Title: Macaca mulatta LDHA (L-lactate dehydrogenase) [F6R1N2]

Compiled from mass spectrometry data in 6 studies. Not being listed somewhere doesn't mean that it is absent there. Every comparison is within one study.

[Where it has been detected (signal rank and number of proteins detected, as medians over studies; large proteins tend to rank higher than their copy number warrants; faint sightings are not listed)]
* skeletal muscle  #18 of 2000 (1 study)
* hypothalamus  #46 of 6100 (1 study)
* spleen  #62 of 6400 (1 study)
* frontal pole  #60 of 6000 (1 study)
* supramarginal gyrus  #72 of 6200 (1 study)
* skin of back  #74 of 5300 (1 study)
* thyroid gland  #72 of 5000 (1 study)
* ileocecum  #78 of 5300 (1 study)
* stomach  #88 of 6600 (1 study)
* adrenal gland  #99 of 7100 (1 study)
* cecum  #110 of 6500 (1 study)
* liver  #93 of 4900 (1 study)
* thymus  #120 of 6800 (1 study)
* aortic arch  #100 of 4800 (1 study)
* lung  #140 of 6200 (1 study)
* duodenum  #130 of 5900 (1 study)
* fallopian tube  #160 of 6400 (1 study)
* entorhinal cortex  #72 of 1300 (1 study)
* kidney  #170 of 5900 (1 study)
* carotid artery  #160 of 4500 (1 study)
* uterus  #170 of 4800 (1 study)
* primary visual cortex  #97 of 1200 (1 study)
* hippocampus  #230 of 5800 (1 study)
* dorsolateral prefrontal cortex  #110 of 1100 (1 study)
* superior temporal gyrus  #260 of 6000 (1 study)
* pancreas  #260 of 5300 (1 study)
* femoral artery  #220 of 3500 (1 study)
* pituitary gland  #320 of 7200 (1 study)
* femoral vein  #240 of 3300 (1 study)
* ovary  #410 of 4400 (1 study)
* seminal plasma  #260 of 1600 (1 study)
* heart  #380 of 3300 (1 study)
* cerebrospinal fluid  #400 of 750 (1 study)

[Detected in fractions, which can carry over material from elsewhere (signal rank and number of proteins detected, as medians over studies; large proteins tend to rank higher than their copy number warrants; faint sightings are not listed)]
* lens nucleus, water-insoluble fraction  #40 of 270 (1 study)
* lens nucleus, water-soluble fraction  #44 of 180 (1 study)
* amniotic fluid, depleted of abundant proteins  #320 of 1300 (1 study)

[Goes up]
* gestation day 110 vs day 85, in albumin-depleted amniotic fluid from pregnant rhesus macaques: 1.4x (n=7)